# Baiap2, BAR/IMD domain-containing adapter protein 2, Mus musculus [Q8BKX1] (entries 1 to 188 of 376)

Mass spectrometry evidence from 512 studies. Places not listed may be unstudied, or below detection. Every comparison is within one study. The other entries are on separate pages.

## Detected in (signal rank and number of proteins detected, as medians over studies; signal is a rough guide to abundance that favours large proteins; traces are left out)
prefrontal cortex  rank 210 of 5600 (4 studies, 130 to 280)
striatum  rank 330 of 4700 (11 studies, middle half 230 to 500)
frontal cortex  rank 380 of 5400 (2 studies, 350 to 400)
corpus callosum  rank 370 of 5100 (2 studies, 350 to 390)
dentate gyrus  rank 350 of 3800 (2 studies, 320 to 370)
mammary tumor cells  rank 290 of 2700 (1 study)
cerebral cortex  rank 390 of 4500 (15 studies, middle half 320 to 560)
alveolar type 2 cells  rank 370 of 3700 (1 study)
motor cortex  rank 320 of 2100 (1 study)
spinal cord neural stem cells  rank 510 of 5400 (1 study)
cortex  rank 360 of 2500 (5 studies, 320 to 1900)
C2C12 cells  rank 610 of 7200 (1 study)
hippocampus  rank 460 of 4100 (46 studies, middle half 330 to 590)
brain  rank 500 of 4400 (44 studies, middle half 340 to 770)
ML-1 cells  rank 650 of 7000 (1 study)
dentate gyrus granule cell layer  rank 490 of 3700 (1 study)
olfactory bulb  rank 500 of 3600 (3 studies, 350 to 670)
medial prefrontal cortex  rank 410 of 2400 (1 study)
thalamus  rank 610 of 5200 (2 studies, 550 to 670)
mixed forebrain culture  rank 510 of 3300 (1 study)
cultured hippocampal neurons  rank 620 of 4400 (1 study)
LM3 cells  rank 720 of 5800 (1 study)
E0771 cells  rank 760 of 6000 (1 study)
caudate putamen  rank 380 of 1500 (1 study)
nucleus accumbens  rank 420 of 1700 (4 studies, 180 to 480)
hippocampal CA pyramidal cell layer  rank 630 of 3800 (1 study)
LLC cells  rank 830 of 5500 (1 study)
tenocytes  rank 900 of 6200 (1 study)
skin fibroblasts  rank 840 of 5400 (1 study)
primary neurons  rank 1200 of 9200 (1 study)
forebrain excitatory neurons  rank 920 of 4700 (1 study)
muscle satellite cells  rank 720 of 2700 (1 study)
NIH-3T3 cells  rank 980 of 4900 (7 studies, 670 to 1800)
hypothalamus  rank 1000 of 5000 (8 studies, middle half 710 to 1300)
Ba/F3 cells  rank 1000 of 4900 (1 study)
hippocampal neurons  rank 1300 of 7300 (2 studies)
type II pneumocytes  rank 630 of 1600 (1 study)
hippocampal slice culture  rank 670 of 1800 (1 study)
glomeruli  rank 1600 of 9700 (1 study)
Pfa1 embryonic fibroblasts  rank 720 of 1900 (1 study)
muscle stem cells  rank 1400 of 6900 (1 study)
EpH4 cells  rank 720 of 1800 (1 study)
MutuDC cells  rank 1400 of 6400 (1 study)
peritoneal macrophages  rank 1500 of 6800 (1 study)
ventral mesencephalon  rank 690 of 1500 (1 study)
triceps brachii muscle  rank 810 of 2000 (1 study)
ventral tegmental area  rank 1000 of 3200 (1 study)
cerebellum  rank 1100 of 3600 (11 studies, middle half 990 to 1300)
lung adenocarcinoma cells  rank 1400 of 5500 (1 study)
gastric epithelial cells  rank 1200 of 4400 (1 study)
forebrain  rank 1300 of 4700 (2 studies, 440 to 2100)
kidney medullary cells  rank 1200 of 4200 (1 study)
calvarial osteoblasts  rank 1300 of 4800 (1 study)
cerebral microvessels  rank 920 of 2300 (1 study)
B16-F10 cells  rank 1700 of 7400 (1 study)
medial forebrain bundle  rank 740 of 1500 (1 study)
hepatoma cells  rank 1800 of 8600 (1 study)
hepatocytes  rank 1400 of 5300 (4 studies, 1100 to 1900)
Purkinje cells  rank 1000 of 2600 (1 study)
pancreatic cancer organoids  rank 1400 of 5100 (1 study)
small cell lung cancer cells  rank 1500 of 5700 (1 study)
CGR8 cells  rank 1600 of 6000 (1 study)
peritoneal exudate cells  rank 1400 of 4700 (1 study)
primary hepatocytes  rank 1500 of 4900 (2 studies, 850 to 2100)
cortical neurons  rank 1500 of 4900 (7 studies, 690 to 3100)
muscle  rank 1300 of 3500 (1 study)
NCU10K cells  rank 1300 of 3600 (1 study)
fibroblasts  rank 1700 of 6400 (2 studies, 1400 to 2100)
saliva  rank 1200 of 2700 (1 study)
kidney glomerulus  rank 2100 of 8800 (1 study)
midbrain  rank 1600 of 5100 (1 study)
CLU177 cells  rank 1400 of 4100 (1 study)
MIN6 cells  rank 2100 of 8300 (1 study)
Th17 cells  rank 1800 of 6000 (1 study)
kidney tubules  rank 1800 of 6100 (2 studies, 1700 to 1900)
3T3-L1 adipocytes  rank 1300 of 3000 (1 study)
lung  rank 1900 of 6300 (15 studies, middle half 1500 to 2400)
spermatocytes  rank 2000 of 7000 (1 study)
pluripotent stem cells  rank 2100 of 7000 (1 study)
MEF cells  rank 1800 of 5100 (1 study)
quadriceps muscle  rank 1600 of 4000 (1 study)
glomerular endothelial cells  rank 1600 of 4000 (1 study)
renal proximal tubule cells  rank 1100 of 2000 (1 study)
CT26 cells  rank 1200 of 2100 (1 study)
bone marrow-derived macrophages  rank 2000 of 6200 (8 studies, middle half 1700 to 2300)
kidney  rank 1900 of 5500 (22 studies, middle half 1200 to 2200)
MPC3 cells  rank 1300 of 2500 (1 study)
N9 microglia  rank 2100 of 6300 (1 study)
stomach  rank 2300 of 7700 (3 studies, 2100 to 2800)
cortico-hippocampal neurons  rank 1600 of 3800 (1 study)
colon epithelial cells  rank 2300 of 6800 (3 studies, 760 to 3100)
Pfa1 cells  rank 1800 of 4100 (1 study)
B cells  rank 2500 of 7500 (1 study)
glomerulus  rank 2000 of 5100 (4 studies, 1100 to 3400)
liver  rank 2100 of 5300 (63 studies, middle half 1600 to 2700)
embryonic fibroblasts  rank 2100 of 5500 (23 studies, middle half 1600 to 2800)
paw skin  rank 2400 of 6900 (2 studies, 2200 to 2700)
AML12 cells  rank 2200 of 5600 (2 studies, 1900 to 2500)
macrophages  rank 2200 of 5500 (2 studies, 1800 to 2600)
pancreatic cancer cells  rank 2500 of 7100 (1 study)
peritoneal mast cells  rank 2100 of 4700 (1 study)
prostate  rank 1700 of 3100 (2 studies, 1600 to 1800)
spinal cord stem cell cultures  rank 2100 of 4900 (1 study)
primary myoblasts  rank 2400 of 6000 (1 study)
iKras PDAC cells  rank 2200 of 5100 (1 study)
bEnd.3 cells  rank 2400 of 5300 (2 studies, 2200 to 2500)
epididymal white adipose tissue  rank 2600 of 6200 (3 studies, 2200 to 3600)
MH22a cells  rank 2600 of 6300 (1 study)
spermatogonia  rank 2600 of 5900 (2 studies, 2200 to 2900)
liver sinusoidal endothelial cells  rank 2700 of 6500 (1 study)
gonadal white adipocytes  rank 3000 of 7600 (1 study)
round spermatids  rank 2700 of 6100 (2 studies, 2500 to 2800)
RAW264.7 cells  rank 2300 of 4500 (2 studies, 660 to 3900)
testis  rank 3000 of 7200 (5 studies, 2800 to 4200)
hippocampal graft (Homo sapiens with Mus musculus)  rank 3000 of 7600 (1 study)
intestinal organoids  rank 2500 of 5300 (2 studies, 2300 to 2800)
podocytes  rank 2600 of 5500 (2 studies, 2300 to 2900)
sciatic nerve  rank 3000 of 6700 (4 studies, 3000 to 3800)
Neuro-2a cells  rank 3100 of 7200 (2 studies, 2200 to 4000)
neural stem cells  rank 2300 of 4000 (3 studies, 2000 to 4300)
cortical neurons (Mus musculus with West Nile virus)  rank 2600 of 4800 (1 study)
spinal cord  rank 2700 of 5300 (2 studies, 2000 to 3400)
Hoxb8-derived macrophages  rank 2700 of 5100 (2 studies, 2600 to 2700)
astrocytes  rank 3100 of 6800 (2 studies, 2200 to 4000)
spleen  rank 3500 of 8800 (2 studies, 2600 to 4500)
KPK cells  rank 2300 of 3700 (1 study)
mIMCD-3 cells  rank 2700 of 5100 (2 studies, 2300 to 3200)
CD8+ T cells  rank 3300 of 7400 (6 studies, 770 to 4000)
BV-2 cells  rank 3000 of 6000 (3 studies, 1700 to 3200)
embryonic stem cells  rank 2900 of 5500 (18 studies, middle half 2500 to 3200)
cortical astrocytes  rank 3200 of 6500 (1 study)
circle of Willis  rank 2500 of 4000 (1 study)
embryo head  rank 3400 of 7400 (1 study)
colon epithelium (Mus musculus with Citrobacter rodentium)  rank 3200 of 6300 (1 study)
pancreas  rank 3400 of 7400 (2 studies, 3300 to 3500)
cortical cultures (Mus musculus with Human alphaherpesvirus 1)  rank 2600 of 4100 (1 study)
intestinal crypts  rank 2600 of 4100 (1 study)
gastruloids  rank 2800 of 5000 (1 study)
morula  rank 2700 of 4300 (2 studies, 2200 to 3100)
KP-1 cells  rank 2500 of 3600 (1 study)
submandibular gland  rank 2500 of 3600 (1 study)
IMG microglial cells  rank 3700 of 7700 (2 studies, 3600 to 3700)
pericytes  rank 3000 of 5000 (1 study)
C2C12 myotubes  rank 3100 of 5400 (2 studies, 2200 to 4000)
inhibitory forebrain neurons  rank 2600 of 3800 (1 study)
sperm  rank 2800 of 4200 (1 study)
brain endothelial cells  rank 3200 of 5500 (3 studies, 1200 to 3500)
Hepa 1-6 cells  rank 3800 of 7800 (1 study)
visceral adipose tissue  rank 3500 of 6300 (2 studies, 2600 to 4300)
heart  rank 3100 of 4800 (1 study)
cortical cultures  rank 2900 of 4200 (1 study)
neocortex  rank 3200 of 5100 (1 study)
ovary  rank 3500 of 5900 (1 study)
thymus  rank 4100 of 7900 (2 studies, 3800 to 4400)
gonadal adipose tissue  rank 3700 of 6400 (1 study)
NSC-34 cells  rank 3700 of 6300 (1 study)
natural killer cells  rank 3200 of 4600 (1 study)
brown adipose tissue  rank 3700 of 6000 (3 studies, 3100 to 5400)
Th2 cells  rank 4000 of 7200 (2 studies, 3800 to 4200)
cytotoxic T cells  rank 3900 of 6600 (3 studies, 3700 to 4600)
lung fibroblasts  rank 4100 of 7100 (1 study)
preosteoclasts  rank 3600 of 5600 (1 study)
mast cells  rank 4000 of 6600 (1 study)
blood progenitor cells  rank 4500 of 8300 (1 study)
somites  rank 4300 of 7500 (1 study)
immortalized bone marrow-derived macrophages  rank 3800 of 5700 (2 studies, 3500 to 4100)
subcutaneous white adipose tissue  rank 4300 of 7100 (2 studies, 4000 to 4500)
T cells  rank 4200 of 6800 (2 studies, 3500 to 4900)
anterior presomitic mesoderm  rank 4500 of 7500 (1 study)
dorsal root ganglion  rank 4700 of 7900 (3 studies, 3000 to 5000)
cardiac outflow tract  rank 4200 of 6200 (1 study)
posterior presomitic mesoderm  rank 4600 of 7400 (1 study)
jejunum  rank 4600 of 6700 (2 studies, 2400 to 6700)
large intestine  rank 4800 of 7300 (1 study)
subcutaneous adipose tissue  rank 5200 of 8700 (1 study)
pancreatic islets  rank 5200 of 8400 (3 studies, 4000 to 5300)
cultured microglia  rank 4800 of 7000 (1 study)
colon  rank 6100 of 8800 (3 studies, 4700 to 6100)

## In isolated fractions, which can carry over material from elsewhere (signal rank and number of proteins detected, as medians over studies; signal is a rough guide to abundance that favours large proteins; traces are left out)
8661 pancreatic cancer cells, culture medium  rank 6 of 2600 (1 study)
cerebral cortex, synaptic fraction  rank 57 of 1700 (1 study)
prefrontal cortex, synaptic membranes  rank 120 of 3100 (1 study)
HCA1 hepatocellular carcinoma cells, extracellular vesicles  rank 52 of 560 (1 study)
cerebral cortex, synaptoneurosomes  rank 180 of 5500 (2 studies, 140 to 210)
hippocampus, synaptic membranes  rank 140 of 2900 (1 study)
brain, synaptoneurosomes  rank 180 of 4300 (1 study)
4T1 cells, microvesicles  rank 60 of 460 (1 study)
brain, membranes  rank 200 of 3900 (3 studies, 170 to 510)
striatum, synaptosomes  rank 220 of 4300 (2 studies, 95 to 340)